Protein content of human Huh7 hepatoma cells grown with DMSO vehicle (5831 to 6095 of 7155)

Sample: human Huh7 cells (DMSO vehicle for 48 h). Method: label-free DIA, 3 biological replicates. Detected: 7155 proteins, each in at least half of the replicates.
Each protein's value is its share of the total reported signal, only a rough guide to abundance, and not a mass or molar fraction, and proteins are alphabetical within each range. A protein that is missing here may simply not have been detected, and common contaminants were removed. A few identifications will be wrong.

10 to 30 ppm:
  ABHD3
  ACYP2
  AGAP2
  AGAP3
  AKTIP
  ALDH3B1
  ALG12
  ALKBH3
  AMN1
  AMZ2
  ANAPC10
  AREG
  ARFGEF1
  ARHGEF11
  ARID4A
  ARMH3
  ATAT1
  ATP13A3
  AXL
  B3GLCT
  BAD
  BAP1
  BCR
  BMP2K
  BORCS7
  BRI3BP
  BRMS1L
  BSDC1
  BSPRY
  BUB1B
  C1orf43
  C2CD5
  C2orf69
  C6orf47
  CALCOCO2
  CARNMT1
  CCNL2
  CDAN1
  CDC42EP2
  CDR2
  CENPF
  CEP120
  CEP41
  CISD3
  CMC4
  CNOT6
  CNTNAP1
  COL13A1
  COQ6
  CRELD1
  CTBS
  CTC1
  CTIF
  CTSV
  CUEDC1
  DENND11
  DENND5B
  DESI2
  DGCR2
  DIP2A
  DNAJC21
  DTNB
  DTNBP1
  DTWD1
  DYNLT3
  EDEM3
  ENPP1
  ESRRA
  ETNK1
  EXTL2
  F8A1
  FAAP100
  FAM111A
  FAM20B
  FANCA
  FARS2
  FBH1
  FBXW4
  FHIP1A
  FRMD8
  FURIN
  GALNS
  GCFC2
  GEMIN8
  GFPT2
  GLT8D1
  GPAT2
  GSE1
  HASPIN
  HAUS3
  HDDC3
  HELZ
  HINT3
  HLA-DRB1
  HOMER1
  IAH1
  IFT20
  IFT74
  IL17RA
  IL27RA
  INPP1
  INPP4A
  IPO13
  IQGAP3
  IRAK1
  IRF6
  IRS2
  JADE2
  JMJD7
  KAT6A
  KIF18B
  KIF20B
  KLHL36
  KLHL7
  KNSTRN
  KRT7
  LAMB2
  LARP6
  LIN54
  LRIF1
  MACO1
  MAD2L1BP
  MADD
  MAN2B2
  MAP1A
  MCOLN1
  MICAL2
  MIF4GD
  MIGA2
  MND1
  MOB2
  MUS81
  MZT1
  NAXD
  NCAM1
  NCK2
  NDC80
  NDUFAF5
  NEDD4
  NFIA
  NFKBIB
  NIBAN1
  NMI
  NOVA2
  NRBF2
  NSD1
  NSMCE1
  NSMCE2
  OARD1
  OBI1
  OFD1
  OSBP2
  OSBPL2
  OXR1
  P2RX4
  PALM3
  PATZ1
  PEX5
  PHACTR4
  PHF8
  PHKA1
  PIAS1
  PIEZO1
  PIK3CB
  PKN3
  PLCD1
  PLPP3
  POP5
  POT1
  PPFIA3
  PRKAB2
  PRKCZ
  PRR11
  PRR14
  PSEN1
  PXDN
  RAB2B
  RAB43
  RAD1
  RALBP1
  RBSN
  RIGI
  RNF14
  RNF169
  RNF25
  ROR1
  RPP25
  RTN2
  RWDD4
  SCAI
  SEZ6L2
  SHB
  SKA2
  SKI
  SLC19A2
  SLC20A2
  SLC25A21
  SLC26A6
  SLC30A9
  SLC31A1
  SLC35C1
  SLC39A7
  SMAP2
  SMG5
  SPAG1
  SPTBN2
  SRGAP2
  SRR
  STK35
  STXBP5
  SULT1A3
  SYNGR3
  TADA1
  TADA3
  TAF9B
  TATDN3
  TBC1D17
  TBC1D22A
  TBPL1
  THEMIS2
  TIFA
  TIMP2
  TMEM35B
  TMPPE
  TNFSF9
  TNS4
  TOR2A
  TPRG1L
  TRAPPC1
  TRAPPC13
  TRAPPC2
  TRERF1
  TRIM59
  TRPT1
  TSPAN14
  TYSND1
  ULK3
  URGCP
  USP6NL
  VMA22
  VPS13D
  WDCP
  WDR20
  WDR45
  WDR54
  WRAP73
  WWP2
  XIAP
  YEATS4
  ZBTB21
  ZBTB7B
  ZCRB1
  ZDHHC18
  ZFAND6
  ZFHX2
  ZFP36L1
  ZNF217
  ZNF316
  ZNF318
  ZNF516
  ZNF618
  ZNF740
  ZNF746
  ZNHIT6
  ZWILCH